Rattus norvegicus Integral membrane protein 2C (Itm2c) [Q5PQL7]

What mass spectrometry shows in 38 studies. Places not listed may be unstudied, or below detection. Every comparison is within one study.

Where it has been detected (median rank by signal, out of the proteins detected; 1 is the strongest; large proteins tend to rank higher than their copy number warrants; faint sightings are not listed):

• cerebellum molecular layer — rank 1400 of 5100 (1 study)
• cerebral cortex — rank 1400 of 3900 (1 study)
• cardiac fibroblasts — rank 1300 of 2800 (1 study)
• bone marrow mesenchymal stromal cells — rank 2300 of 7300 (1 study)
• medial prefrontal cortex — rank 1800 of 4500 (1 study)
• cardiomyocytes — rank 2300 of 5500 (1 study)
• hippocampus — rank 2200 of 4800 (7 studies, 1700 to 3600)
• spinal cord — rank 2400 of 5500 (4 studies, 2100 to 3800)
• brain — rank 1900 of 3300 (5 studies, 1800 to 2300)
• right atrium — rank 2600 of 5700 (1 study)
• lateral septum — rank 2100 of 3800 (1 study)
• neurointermediate lobe of pituitary — rank 3000 of 7400 (2 studies, 2800 to 3100)
• INS-1E cells — rank 3700 of 10000 (1 study)
• cortical neurons — rank 2600 of 4700 (1 study)
• nucleus accumbens — rank 2900 of 5900 (2 studies, 2200 to 3600)
• left atrium — rank 3000 of 5600 (1 study)
• cultured neuronal cells — rank 3300 of 6300 (1 study)
• testis — rank 3100 of 5600 (1 study)
• glomerulus — rank 3300 of 6200 (1 study)
• cerebellar white matter — rank 3000 of 4900 (1 study)
• trigeminal ganglion — rank 3000 of 4800 (1 study)
• medial amygdala — rank 3000 of 4500 (1 study)
• atrial cardiomyocytes — rank 2900 of 4400 (1 study)
• frontal cortex — rank 3300 of 4800 (1 study)

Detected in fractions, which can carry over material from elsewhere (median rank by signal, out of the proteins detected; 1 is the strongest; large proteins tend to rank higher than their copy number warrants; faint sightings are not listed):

• INS-1E cells, membranes — rank 1400 of 9300 (1 study)
• INS-1E cells, nucleus — rank 2800 of 9300 (1 study)

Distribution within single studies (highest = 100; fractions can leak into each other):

• right atrium 100, left atrium 76, right ventricle 32, left ventricle 29
• fractions of INS-1E cells: membranes 100, nucleus 40, whole 27

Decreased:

• thapsigargin 200 nM (4 h) vs untreated — rat INS-1E insulinoma cells — 2.9x (n=2)
• thapsigargin 200 nM (16 h) vs untreated — rat INS-1E insulinoma cells — 2.8x (n=2)
• thapsigargin 200 nM (24 h) vs untreated — rat INS-1E insulinoma cells — 2.5x (n=2)
• iE-DAP (24 h) vs untreated — rat alveolar macrophage NR8383 cells — 1.7x (n=4)
• iE-DAP with CDX vs iE-DAP alone — rat alveolar macrophage NR8383 cells — quantified only in iE-DAP (n=4)

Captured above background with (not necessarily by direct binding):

• Lys63-ubiquitin pull-down vs control pull-down — pull-downs from primary rat cortical neuron cultures — 8x (n=3)

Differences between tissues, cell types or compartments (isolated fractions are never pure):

• cardiac fibroblasts vs cardiomyocytes — Rattus norvegicus — 3.3x higher (n=3)
• membrane fraction vs total lysate — Rattus norvegicus INS-1E cells — 3.1x higher (n=3)
• tubules vs glomeruli, after ex vivo perifusion — Rattus norvegicus — 9.5x lower (n=3)
• left atrium vs left ventricle — heart tissue of rats — 2.6x higher (n=3)
• right atrium vs right ventricle — heart tissue of rats — 3.1x higher (n=3)